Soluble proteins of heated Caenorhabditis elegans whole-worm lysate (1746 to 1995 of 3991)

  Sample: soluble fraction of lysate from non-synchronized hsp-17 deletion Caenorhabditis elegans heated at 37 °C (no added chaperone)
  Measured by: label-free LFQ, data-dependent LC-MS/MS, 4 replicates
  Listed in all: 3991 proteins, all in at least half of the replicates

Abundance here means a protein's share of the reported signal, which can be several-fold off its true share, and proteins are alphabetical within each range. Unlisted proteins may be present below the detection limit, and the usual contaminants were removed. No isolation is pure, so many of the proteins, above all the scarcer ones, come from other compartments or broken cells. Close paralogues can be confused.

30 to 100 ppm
Gene	Name
akap-1	KH domain-containing protein akap-1
aly-2	FoP_duplication domain-containing protein
arr-1	Beta-arrestin arr-1
B0507.2	BRO1 domain-containing protein BROX homolog
C18A3.3	Probable rRNA-processing protein EBP2 homolog
C29G2.6	Uncharacterized protein C29G2.6
cbp-3	TAZ-type domain-containing protein
cdk-1	Cyclin-dependent kinase 1
cdr-6	CaDmium Responsive
ced-10	Ras-related protein ced-10
CELE_F10A3.17	FTH domain-containing protein
CELE_F21D5.6	RNase_H2-Ydr279 domain-containing protein
CELE_F30H5.3	BPTI/Kunitz inhibitor domain-containing protein
CELE_F38A1.8	SRP54 domain-containing protein
CELE_F40E10.5	DUF148 domain-containing protein
CELE_H34I24.2	CUB domain-containing protein
CELE_K02B12.7	Arf-GAP domain-containing protein
CELE_K11D12.13	BPTI/Kunitz inhibitor domain-containing protein
CELE_R10H10.3	CUB domain-containing protein
CELE_R119.3	DeHydrogenases, Short chain
CELE_R12E2.13	MIR domain-containing protein
CELE_R13A5.10	CMP/dCMP-type deaminase domain-containing protein
CELE_R31.2	ANK_REP_REGION domain-containing protein
CELE_T21D12.12	BPTI/Kunitz inhibitor domain-containing protein
CELE_T22B7.3	Amidinotransferase
CELE_T28C6.7	Kinesin motor domain-containing protein
CELE_Y42H9AR.1	GRASP55_65 domain-containing protein
CELE_Y43F8B.1	MIF4G domain-containing protein
CELE_Y54E10A.6	B3_4 domain-containing protein
CELE_Y54G11A.2	Coiled-coil domain-containing protein 25
CELE_Y65B4A.8	CTP_transf_like domain-containing protein
cest-32	Carboxylic ester hydrolase
chd-7	Chromodomain and Helicase Domain protein
chil-10	Glyco_hydro_18 domain-containing protein
chmp-7	Charged Multivesicular Body Protein homolog
cku-70	ATP-dependent DNA helicase 2 subunit 1
cla-1	Protein clarinet
clec-266	C-type lectin domain-containing protein
clk-1	NADPH-dependent 3-demethoxyubiquinone 3-hydroxylase, mitochondrial
clp-4	Calpain clp-4
comt-3	Catechol-O-MethylTransferase family
coq-5	2-methoxy-6-polyprenyl-1,4-benzoquinol methylase, mitochondrial
cox-7c	Cytochrome c oxidase polypeptide VIIc
cpg-1	Chondroitin proteoglycan 1
cpg-3	Chondroitin proteoglycan 3
cpr-2	Pept_C1 domain-containing protein
cra-1	N-terminal acetyltransferase B complex subunit NAA25 homolog
crn-2	Cell death-related nuclease 2
csn-1	COP9 signalosome complex subunit 1
csn-3	COP9 signalosome complex subunit 3
csn-5	COP9 signalosome complex subunit 5
csr-1	Piwi domain-containing protein
dcn-1	Defective in cullin neddylation protein 1
dhfr-1	Putative dihydrofolate reductase
dhod-1	Dihydroorotate dehydrogenase (quinone), mitochondrial
dlat-2	2-oxoacid_dh domain-containing protein
dnj-16	J domain-containing protein
dylt-1	DYnein Light chain (Tctex type)
dyrb-1	Dynein light chain roadblock
eak-7	TLDc domain-containing protein
efhd-1	EF HanD calcium binding protein
elo-6	Long chain fatty acid elongase 6
ensa-1	ENdoSulfine Alpha
ethe-1	Lactamase_B domain-containing protein
F13B12.4	Putative pyridoxal-phosphate dependent protein F13B12.4
F25G6.8	Signal recognition particle 14 kDa protein
F27D4.4	Zinc finger CCCH domain-containing protein 15 homolog
F54C8.7	Uncharacterized protein F54C8.7
fbxa-64	F-box domain-containing protein
fecl-1	FErroChelatase-Like
fkb-3	Peptidylprolyl isomerase
gba-3	Putative glucosylceramidase 3
glf-1	Amino_oxidase domain-containing protein
glh-4	ATP-dependent RNA helicase glh-4
glrx-21	Glutaredoxin domain-containing protein
gstk-2	Glutathione s-transferase kappa 2
H14A12.3	Protein rogdi homolog
hap-1	Inosine triphosphate pyrophosphatase
hgrs-1	Hepatocyte growth factor-regulated tyrosine kinase substrate
hipr-1	Huntington interacting protein related 1
hoe-1	Zinc phosphodiesterase ELAC protein 2 homolog
hrpf-2	RRM domain-containing protein
ima-2	Importin subunit alpha-2
K12H4.3	Ribosome biogenesis protein BRX1 homolog
K12H4.7	Putative serine protease K12H4.7
let-268	Multifunctional procollagen lysine hydroxylase and glycosyltransferase
let-630	Small ribosomal subunit protein mS39
letm-1	LETM1 (Leucine zipper, EF-hand, TransMembrane mitochondrial protein) homolog
lon-8	Protein lon-8
lpd-7	Pescadillo homolog
lpin-1	LNS2 domain-containing protein
lrp-1	Low-density lipoprotein receptor-related protein
mcm-2	DNA replication licensing factor MCM2
mdf-1	MAD (Yeast Mitosis arrest DeFicient) related
mdt-9	Guanine nucleotide exchange factor MSS4
metl-1	tRNA (guanine-N(7)-)-methyltransferase
mev-1	Succinate dehydrogenase cytochrome b560 subunit, mitochondrial
mlt-11	Papilin
mma-1	Leucine-rich PPR motif-containing protein, mitochondrial
mrps-16	Small ribosomal subunit protein bS16m
mrps-31	Small ribosomal subunit protein mS31
natc-2	N-acetyltransferase domain-containing protein
nex-2	Annexin
ngp-1	Nucleolar GTP-binding protein 2
nono-1	NONO (Conserved nuclear protein, aka PSF) homolog
npp-7	Nuclear Pore complex Protein
nra-2	Nicalin
nrd-1	NRD (Yeast Nuclear pre-mRNA Down-regulation) homolog
nst-1	Guanine nucleotide-binding protein-like 3 homolog
nuo-2	NADH dehydrogenase [ubiquinone] iron-sulfur protein 3, mitochondrial
ostb-1	Dolichyl-diphosphooligosaccharide--protein glycosyltransferase 48 kDa subunit
pdxk-1	Putative pyridoxal kinase
phb-2	Mitochondrial prohibitin complex protein 2
pinn-4	Peptidyl-prolyl cis-trans isomerase
plrg-1	WD_REPEATS_REGION domain-containing protein
pph-4.1	Serine/threonine-protein phosphatase 4 catalytic subunit 1
R12E2.11	Orotate phosphoribosyltransferase
rab-10	Ras-related protein Rab-10
rab-14	Ras-related protein Rab-14
rab-35	RAB family
rep-1	Rab proteins geranylgeranyltransferase component A 1
rnp-3	RNP (RRM RNA binding domain) containing
rnst-2	Ribonuclease T2 protein rnst-2
rsd-3	ENTH domain-containing protein
scc-3	Cohesin subunit scc-3
sec-24.2	Yeast SEC homolog
sem-5	Sex muscle abnormal protein 5
sftb-2	PSP domain-containing protein
slc-25a10	Mitochondrial dicarboxylate carrier
smk-1	SMK-1 domain-containing protein
smr-1	SMN (Survival of Motor Neuron protein) Related
snrp-40.1	WD_REPEATS_REGION domain-containing protein
soc-2	Leucine-rich repeat protein soc-2
sup-36	SUPpressor
swan-1	WD_REPEATS_REGION domain-containing protein
tag-10	DPPIV_N domain-containing protein
tag-72	mRNA cap guanine-N(7) methyltransferase
tdp-1	Tar DNA-binding protein homolog 1
tes-1	TEStin (Human testis-derived transcript) homolog
ufl-1	E3 UFM1-protein ligase 1 homolog
ugt-39	Glucuronosyltransferase
unc-11	Phosphatidylinositol-binding clathrin assembly protein unc-11
usip-1	U6 snRNA-specific terminal uridylyltransferase
xrn-2	5'-3' exoribonuclease 2 homolog
Y52B11A.8	Phospholipase A2-like protein Y52B11A.8

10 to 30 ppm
Gene	Protein name
acs-21	Fatty Acid CoA Synthetase family
add-2	Adducin-related protein 2
alp-1	ALP/Enigma encoding
apm-1	MHD domain-containing protein
atg-5	Autophagy-related protein 5
B0035.3	Macro domain-containing protein
C04H5.1	Multifunctional methyltransferase subunit TRM112-like protein
C16A3.5	Complex I-B22
C24B5.4	DUF1907 domain-containing protein
C44E4.5	NudC domain-containing protein 1
C56A3.5	Leucine-rich repeat-containing protein
cee-1	Conserved Edge Expressed protein
CELE_D1054.3	SGS domain-containing protein
CELE_D2045.2	Proteasome component Ecm29 N-terminal domain-containing protein
CELE_F31D4.2	Sugar phosphate phosphatase
CELE_F32A11.1	Mitochondrial import inner membrane translocase subunit Tim21
CELE_F33D4.6	AECM cysteine-cradle domain-containing protein
CELE_F45H10.2	Complex III subunit 8
CELE_F52E1.14	ZP domain-containing protein
CELE_F53H4.2	DUF19 domain-containing protein
CELE_K11D12.7	BPTI/Kunitz inhibitor domain-containing protein
CELE_R04D3.3	Uncharacterized protein
CELE_T10H10.2	Sulfhydryl oxidase
CELE_T11B7.5	Secreted protein
CELE_T24A6.20	Acetyltransf_18 domain-containing protein
CELE_W07E6.2	WD_REPEATS_REGION domain-containing protein
CELE_Y111B2A.12	WD_REPEATS_REGION domain-containing protein
CELE_Y116A8C.27	ATP synthase mitochondrial F1 complex assembly factor 2
CELE_Y48A6B.7	CMP/dCMP-type deaminase domain-containing protein
CELE_Y73F8A.27	2Fe-2S ferredoxin-type domain-containing protein
CELE_Y94H6A.10	Ulp1 protease family, C-terminal catalytic domain containing protein
cfim-2	Cleavage Factor IM (CFIm) homolog
chp-1	Cysteine and histidine-rich domain-containing protein 1
cka-2	Choline kinase A2
clec-83	C-type lectin domain-containing protein
clpf-1	Protein clpf-1
ctg-2	CRAL/TRIO and GOLD domain containing
ctl-3	Catalase
ctnb-1	DUF1716 domain-containing protein
dcp-66	Transcription factor dcp-66
ehbp-1	EH (Eps-15-homology) domain Binding Protein family
eif-2bepsilon	eIF-2B GDP-GTP exchange factor subunit epsilon
erp-44.2	Endoplasmic reticulum resident protein 44.2
F49C12.11	Translation machinery-associated protein 7 homolog
far-8	Fatty Acid/Retinol binding protein
fars-2	Phenylalanyl-tRNA synthetase
fnta-1	FarNesylTransferase, Alpha subunit
fntb-1	Protein farnesyltransferase subunit beta
garr-1	Probable H/ACA ribonucleoprotein complex subunit 1-like protein
ggtb-1	Probable geranylgeranyl transferase type-2 subunit beta
gob-1	Trehalose-phosphatase
gpb-2	Guanine nucleotide-binding protein subunit beta-2
gsa-1	G protein, Subunit Alpha
gst-4	Glutathione S-transferase 4
ham-3	SWI/SNF chromatin-remodeling accessory subunit 1
hda-3	Histone deacetylase
hum-1	Heavy chain, Unconventional Myosin
hum-8	Myosin motor domain-containing protein
hxk-2	Phosphotransferase
icln-1	Methylosome subunit pICln
ile-2	L-type lectin-like domain-containing protein
ipmk-1	Kinase
isw-1	Chromatin-remodeling complex ATPase chain isw-1
isy-1	Protein isy-1
lntl-1	LIN-24 (Twenty-four) Like
lst-4	Sorting nexin lst-4
mlc-4	Myosin regulatory light chain
mrps-2	Mitochondrial Ribosomal Protein, Small
nadk-2	NAD kinase 2, mitochondrial
nep-22	NEPrilysin metallopeptidase family
npp-11	Nuclear Pore complex Protein
npp-12	Nuclear Pore complex Protein
patr-1	Protein PAT1 homolog 1
ppfr-2	Protein Phosphatase Four Regulatory subunit
pptr-2	Serine/threonine protein phosphatase 2A regulatory subunit
prmt-5	Protein arginine N-methyltransferase 5
prp-4	WD_REPEATS_REGION domain-containing protein
psmd-9	Probable 26S proteasome non-ATPase regulatory subunit 9
ragc-1	RAs-related GTP binding protein C homolog
ric-4	Synaptosomal-associated protein
rpac-40	RPOLD domain-containing protein
rpb-11	Probable DNA-directed RNA polymerase II subunit RPB11
rpb-3	RPOLD domain-containing protein
scb-1	MRG domain-containing protein
sec-31	WD_REPEATS_REGION domain-containing protein
sec-61.b	Protein transport protein Sec61 subunit beta
sek-1	Dual specificity mitogen-activated protein kinase kinase sek-1
skpo-3	ShKT domain-containing protein
spl-1	Sphingosine-1-phosphate lyase
spl-3	Sphingosine Phosphate Lyase
ssl-1	Helicase ssl-1
stam-1	Signal transducing adapter molecule 1
stim-1	Stromal interaction molecule 1
suf-1	Suppressor of forked homolog
tac-1	Transforming acid coiled-coil-containing protein 1
tag-335	Mannose-1-phosphate guanylyltransferase catalytic subunit beta
tbg-1	Tubulin gamma chain
ubc-12	NEDD8-conjugating enzyme ubc-12
ubh-3	Ubiquitin carboxyl-terminal hydrolase
unc-104	Kinesin-like protein unc-104
vps-29	Vacuolar protein sorting-associated protein 29
wapl-1	Wings apart-like protein homolog 1
wdfy-2	WD repeat and FYVE domain-containing protein 2
Y18D10A.3	NAD(P)H-hydrate epimerase
Y45F10C.2	UPF0375 protein Y45F10C.2